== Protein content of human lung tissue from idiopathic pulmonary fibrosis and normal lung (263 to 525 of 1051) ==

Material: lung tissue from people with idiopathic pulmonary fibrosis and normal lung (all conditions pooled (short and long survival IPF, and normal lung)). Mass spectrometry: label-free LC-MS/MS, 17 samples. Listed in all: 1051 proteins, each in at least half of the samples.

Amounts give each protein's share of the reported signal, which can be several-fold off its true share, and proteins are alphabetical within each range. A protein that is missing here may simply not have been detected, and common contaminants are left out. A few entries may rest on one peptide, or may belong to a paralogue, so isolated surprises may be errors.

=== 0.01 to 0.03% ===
- ACAA1, 3-ketoacyl-CoA thiolase, peroxisomal
- ACTR2, Actin-related protein 2
- ADD1, Adducin 1
- ADIRF, Adipogenesis regulatory factor
- AGR3, Anterior gradient protein 3
- ALDH9A1, 4-trimethylaminobutyraldehyde dehydrogenase
- ANPEP, Aminopeptidase N
- AOC3, Amine oxidase [copper-containing] 3
- APCS, Serum amyloid P-component
- APEX1, DNA repair nuclease/redox regulator APEX1
- APOL2, Apolipoprotein L2
- ARHGDIA, Rho GDP-dissociation inhibitor 1
- ARHGDIB, Rho GDP-dissociation inhibitor 2
- ATP2B1, Plasma membrane calcium-transporting ATPase 1
- CALU, Calumenin
- CCT5, T-complex protein 1 subunit epsilon
- CCT8, T-complex protein 1 subunit theta
- CDH13, Cadherin-13
- CDK12, Cyclin-dependent kinase 12
- CLIC4, Chloride intracellular channel protein 4
- CORO1A, Coronin-1A
- CORO1C, Coronin-1C
- COX4I1, Cytochrome c oxidase subunit 4 isoform 1, mitochondrial
- CP, Ceruloplasmin
- CPSF6, Cleavage and polyadenylation specificity factor subunit 6
- CSTB, Cystatin-B
- CYRIB, CYFIP related Rac1 interactor B
- DCTN1, Dynactin subunit 1
- DLD, Dihydrolipoyl dehydrogenase, mitochondrial
- DYNC1H1, Dynein cytoplasmic 1 heavy chain 1
- DYNC1I2, Cytoplasmic dynein 1 intermediate chain 2
- EFEMP1, EGF-containing fibulin-like extracellular matrix protein 1
- EIF3B, Eukaryotic translation initiation factor 3 subunit B
- EIF4A1, Eukaryotic initiation factor 4A-I
- EIF4B, Eukaryotic translation initiation factor 4B
- EMILIN1, EMILIN-1
- EPB41L2, Erythrocyte membrane protein band 4.1 like 2
- F2, Prothrombin
- FASN, Fatty acid synthase
- FERMT2, Fermitin family homolog 2
- FGG, Fibrinogen gamma chain
- FKBP5, Peptidyl-prolyl cis-trans isomerase FKBP5
- FLNC, Filamin-C
- FUBP1, Far upstream element binding protein 1
- GBP1, Guanylate-binding protein 1
- GLIPR2, Golgi-associated plant pathogenesis-related protein 1
- GPI, Glucose-6-phosphate isomerase
- GPX1, Glutathione peroxidase 1
- GRHPR, Glyoxylate reductase/hydroxypyruvate reductase
- GSTP1, Glutathione S-transferase pi 1
- H1-10, H1.10 linker histone
- H2AZ1, Histone H2A.Z
- HLA-A, HLA class I histocompatibility antigen, A alpha chain
- HMGB2, High mobility group protein B2
- HNRNPA1, Heterogeneous nuclear ribonucleoprotein A1
- HNRNPH1, Heterogeneous nuclear ribonucleoprotein H1
- HNRNPM, Heterogeneous nuclear ribonucleoprotein M
- HPX, Hemopexin
- HYOU1, Hypoxia up-regulated 1
- IGHM, Immunoglobulin heavy constant mu
- ILF3, Interleukin enhancer-binding factor 3
- ITGB2, Integrin beta
- ITIH1, Inter-alpha-trypsin inhibitor heavy chain H1
- KHDRBS1, KH domain-containing, RNA-binding, signal transduction-associated protein 1
- KHSRP, KH-type splicing regulatory protein
- KNG1, Kininogen-1
- LAP3, Cytosol aminopeptidase
- LASP1, LIM and SH3 domain protein 1
- LGALS1, Galectin-1
- LMO7, LIM domain 7
- LPP, Lipoma-preferred partner
- MAOB, Amine oxidase [flavin-containing] B
- MAP4, Microtubule-associated protein
- MATR3, Matrin 3
- METAP2, Methionine aminopeptidase 2
- MVP, Major vault protein
- MXRA7, HBV PreS1-transactivated protein 1
- MYH14, Myosin-14
- MYL9, Myosin regulatory light polypeptide 9
- MYOF, Myoferlin
- NAMPT, Nicotinamide phosphoribosyltransferase
- NDUFB7, NADH dehydrogenase [ubiquinone] 1 beta subcomplex subunit 7
- NMT1, Glycylpeptide N-tetradecanoyltransferase 1
- NOP56, Nucleolar protein 56
- NUCB1, Nucleobindin-1
- PAWR, PRKC apoptosis WT1 regulator protein
- PDIA6, Protein disulfide-isomerase A6
- PDLIM3, PDZ and LIM domain protein 3
- PFN1, Profilin-1
- PGM5, Phosphoglucomutase-like protein 5
- PHB1, Prohibitin 1
- PLEKHO2, Pleckstrin homology domain-containing family O member 2
- PLIN4, Perilipin 4
- PRKAR1A, cAMP-dependent protein kinase type I-alpha regulatory subunit
- PYM1, Partner of Y14 and mago
- RAB5C, Ras-related protein Rab-5C
- RALY, RNA-binding protein Raly
- RNH1, Ribonuclease inhibitor
- RPL12, Large ribosomal subunit protein uL11
- RPL15, Large ribosomal subunit protein eL15
- RPL30, Large ribosomal subunit protein eL30
- RPL35, Large ribosomal subunit protein uL29
- RPL7, Large ribosomal subunit protein uL30
- RPS2, Small ribosomal subunit protein uS5
- RPS4X, Small ribosomal subunit protein eS4, X isoform
- RPS6, Small ribosomal subunit protein eS6
- RPS8, Small ribosomal subunit protein eS8
- SAFB, Scaffold attachment factor B1
- SAMHD1, Deoxynucleoside triphosphate triphosphohydrolase SAMHD1
- SARS1, serine--tRNA ligase
- SCRN1, Secernin-1
- SEC61B, Protein transport protein Sec61 subunit beta
- SELENBP1, Methanethiol oxidase
- SEPTIN7, Septin
- SERPINC1, Antithrombin-III
- SERPINH1, Serpin H1
- SET, Protein SET
- SFN, 14-3-3 protein sigma
- SFPQ, Splicing factor proline and glutamine rich
- SND1, Staphylococcal nuclease domain-containing protein 1
- SNRPB2, U2 small nuclear ribonucleoprotein B''
- SORBS1, Sorbin and SH3 domain-containing protein 1
- SORBS2, Sorbin and SH3 domain containing 2
- SRP14, Signal recognition particle 14 kDa protein
- SRSF1, Serine/arginine-rich splicing factor 1
- SSB, Lupus La protein
- STIP1, Stress-induced-phosphoprotein 1
- TJP1, Tight junction protein 1
- TNC, Tenascin
- TNKS1BP1, 182 kDa tankyrase-1-binding protein
- TP53I3, Quinone oxidoreductase PIG3
- TPP1, Tripeptidyl-peptidase 1
- TPSB2, Tryptase beta 2
- TXNDC5, Thioredoxin domain-containing protein 5
- UBE2N, Ubiquitin-conjugating enzyme E2 N
- VASP, Vasodilator-stimulated phosphoprotein
- VWF, von Willebrand factor
- YBX1, Y-box-binding protein 1
- YJU2B, Probable splicing factor YJU2B
- ZYX, Zyxin

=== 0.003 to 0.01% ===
- A0A590UK80, RRM domain-containing protein
- ABI3BP, ABI family member 3 binding protein
- ACAT1, Acetyl-CoA acetyltransferase 1
- AGT, Angiotensinogen
- AIF1, Allograft inflammatory factor 1
- AIFM1, Apoptosis-inducing factor 1, mitochondrial
- AK2, Adenylate kinase 2, mitochondrial
- AKAP12, A-kinase anchor protein 12
- ALDH7A1, aldehyde dehydrogenase (NAD(+))
- ANK1, Ankyrin-1
- ANXA7, Annexin A7
- APEH, Acylamino-acid-releasing enzyme
- APOC3, Apolipoprotein C-III
- APOH, Beta-2-glycoprotein 1
- ARHGAP36, Rho GTPase-activating protein 36
- ASPH, Aspartyl/asparaginyl beta-hydroxylase
- ASS1, Argininosuccinate synthase
- ATP5PD, ATP synthase peripheral stalk subunit d, mitochondrial
- ATP6V1G1, V-type proton ATPase subunit G 1
- BPIFB1, BPI fold-containing family B member 1
- CAV1, Caveolin-1
- CCT3, T-complex protein 1 subunit gamma
- CCT4, T-complex protein 1 subunit delta
- CCT7, T-complex protein 1 subunit eta
- CHCHD3, Coiled-coil-helix-coiled-coil-helix domain containing 3
- COL12A1, Collagen alpha-1(XII) chain
- COL6A2, Collagen alpha-2(VI) chain
- COPB2, Coatomer subunit beta'
- COPG1, Coatomer subunit gamma-1
- CRIP2, Cysteine-rich protein 2
- CRYAB, Alpha-crystallin B chain
- CTNND1, Catenin delta-1
- CYBB, NADPH oxidase 2
- CYCS, Cytochrome c
- DBI, Diazepam binding inhibitor, acyl-CoA binding protein
- DDAH1, N(G),N(G)-dimethylarginine dimethylaminohydrolase 1
- DDX17, RNA helicase
- DLAT, Dihydrolipoyllysine-residue acetyltransferase component of pyruvate dehydrogenase complex, mitochondrial
- ECH1, Delta(3,5)-Delta(2,4)-dienoyl-CoA isomerase, mitochondrial
- ECI1, Enoyl-CoA delta isomerase 1, mitochondrial
- EDF1, Endothelial differentiation-related factor 1
- EEF1G, Elongation factor 1-gamma
- EIF2S1, Eukaryotic translation initiation factor 2 subunit 1
- EIF3C, Eukaryotic translation initiation factor 3 subunit C
- EIF4H, Eukaryotic translation initiation factor 4H
- EIF5A, Eukaryotic translation initiation factor 5A
- ELMO1, Engulfment and cell motility protein 1
- EMD, Emerin
- ENAH, ENAH actin regulator
- EPRS1, Bifunctional glutamate/proline--tRNA ligase
- FBLN5, Fibulin 5
- FKBP3, Peptidyl-prolyl cis-trans isomerase FKBP3
- H0YC42, Tumor protein D52
- HADHA, enoyl-CoA hydratase
- HBG2, Hemoglobin subunit gamma-2
- HDGF, Hepatoma-derived growth factor
- HMGA1, High mobility group protein HMG-I/HMG-Y
- HNRNPUL2, Heterogeneous nuclear ribonucleoprotein U-like protein 2
- HSD17B4, Peroxisomal multifunctional enzyme type 2
- IFI16, Gamma-interferon-inducible protein 16
- IGKV1-5, Immunoglobulin kappa variable 1-5
- ITGA8, Integrin alpha-8
- K7EQZ3, BPTI/Kunitz inhibitor domain-containing protein
- LAMA4, Laminin subunit alpha-4
- LIMA1, LIM domain and actin-binding protein 1
- LRG1, Leucine-rich alpha-2-glycoprotein
- LTA4H, Leukotriene A-4 hydrolase
- MACF1, Microtubule actin crosslinking factor 1
- MARCKSL1, MARCKS-related protein
- MECP2, Methyl-CpG-binding protein 2
- MTDH, Protein LYRIC
- NDRG1, Protein NDRG1
- NEDD8, Ubiquitin-like protein NEDD8
- NES, Nestin
- OCLN, Occludin
- OGDH, oxoglutarate dehydrogenase (succinyl-transferring)
- PARK7, Parkinson disease protein 7
- PARP1, Poly [ADP-ribose] polymerase 1
- PCYT2, Ethanolamine-phosphate cytidylyltransferase
- PDLIM2, PDZ and LIM domain protein 2
- PGD, 6-phosphogluconate dehydrogenase, decarboxylating
- PIGR, Polymeric immunoglobulin receptor
- PLXDC2, Plexin domain-containing protein 2
- PML, Protein PML
- PPL, Periplakin
- PPP2R1A, Protein phosphatase 2 scaffold subunit Aalpha
- PRDX3, Thioredoxin-dependent peroxide reductase, mitochondrial
- PSMC3, 26S proteasome regulatory subunit 6A
- PTBP1, Polypyrimidine tract-binding protein 1
- PTGES2, Prostaglandin E synthase 2
- RAB10, Ras-related protein Rab-10
- RAN, GTP-binding nuclear protein Ran
- RAP1B, Ras-related protein Rap-1b
- RBMX, RNA-binding motif protein, X chromosome
- RDX, Radixin
- REEP5, Receptor expression-enhancing protein 5
- RFTN1, Raftlin
- RHOA, Transforming protein RhoA
- RHOG, Rho-related GTP-binding protein RhoG
- RPL18, Ribosomal protein L18
- RPL27, 60S ribosomal protein L27
- RPS11, Small ribosomal subunit protein uS17
- RPS13, Small ribosomal subunit protein uS15
- RPS27A, Ubiquitin-ribosomal protein eS31 fusion protein
- RTN4, Reticulon-4
- SEC23A, Protein transport protein Sec23A
- SEC23B, Protein transport protein Sec23B
- SLC25A3, Solute carrier family 25 member 3
- SRI, Sorcin
- SYNM, Synemin
- SYNPO2, Synaptopodin 2
- TCEAL3, Transcription elongation factor A protein-like 3
- TGFBI, Transforming growth factor-beta-induced protein ig-h3
- TGOLN2, Trans-golgi network protein 2
- THRAP3, Thyroid hormone receptor-associated protein 3
- TMEM205, Transmembrane protein 205
- TMEM245, Transmembrane protein 245
- TMPO, Lamina-associated polypeptide 2, isoforms beta/gamma
- TMX1, Thioredoxin-related transmembrane protein 1
- UBE2L3, Ubiquitin-conjugating enzyme E2 L3
- UQCRC1, Cytochrome b-c1 complex subunit 1, mitochondrial
- VARS1, Valine--tRNA ligase
- VAT1, Synaptic vesicle membrane protein VAT-1 homolog